**Small molecules in cecal contents of germ-free Swiss Webster mice (reversed-phase LC-MS, positive mode)**

Cecal contents were taken from adult male germ-free Swiss Webster mice raised in sterile isolators on standard chow. These mice served as the uncolonized controls for a defined bacterial community experiment, and several sections of each cecum were sampled. Metabolites were identified by matching retention time and mass to a library of authentic standards built for gut microbial metabolism.

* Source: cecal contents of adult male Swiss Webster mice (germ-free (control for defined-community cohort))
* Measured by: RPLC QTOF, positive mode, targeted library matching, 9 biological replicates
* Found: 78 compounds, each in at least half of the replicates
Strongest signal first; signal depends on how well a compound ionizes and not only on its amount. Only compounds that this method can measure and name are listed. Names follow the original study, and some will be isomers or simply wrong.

Proline; Phenylalanine; Allo-isoleucine or Isoleucine; Methylnicotinic acid; Choline; Tyrosine; Hexose phosphate; Glutamic acid or N-Methyl-aspartic acid; Glutamine; Creatinine; Arginine; Tryptophan; Methionine; 1-Aminocyclopropane-1-carboxylic acid; Asparagine; 4-Hydroxyproline or 5-Aminolevulinic acid; Serine; 1,6-Anhydroglucose; Creatine; Lysine; Guanosine; Aspartic acid; Pyroglutamic acid; Glycerophosphocholine; Betaine; Histidine.
O-Acetylserine; 4-Guanidinobutanoic acid; Methyl indole-3-acetate; Carnitine; Maltotriose or Raffinose; Inosine; Sphinganine; Nicotinamide; Cinnamoylglycine; N6,N6,N6-Trimethyllysine; Pyridoxamine; Palmitic acid; Galactitol or Mannitol; Cytidine; 1-Methyladenosine; 5'-Methylthioadenosine; Uridine; 3-Hydroxypropionic acid; Trigonelline; Hexosamine; Propyl gallate; Adenosine; N-Acetylmethionine; Disaccharide; Allantoin; 3-Hydroxy-2-methyl-4-pyrone.
Homocitrulline; 5-Hydroxytryptophan; Thymidine; Gluconolactone or Gulonic acid gamma-lactone; Rhamnose or Fucose; Pyridoxine; 1-Methylnicotinamide; Amino(4-hydroxycyclohexyl)acetic acid; Azelaic acid; Hexose; Ferulic acid; 1,5,6,7-Tetrahydro-4H-indol-4-one; Gallic acid; Deoxycytidine; 4-Pyridoxic acid; Acetylcarnitine; Isovalerylglycine; Syringic acid; Kynurenic acid; Tyramine; Adenine; MG 14:0; Dihydrouracil; p-Coumaric acid; Hydroxyphenyllactic acid; Citric acid.

Putrescine and cadaverine, typical bacterial decarboxylation products, do not appear in the list, as expected without a microbiota. Ionization efficiency also differs between compounds, so ranks are only a rough guide to amount.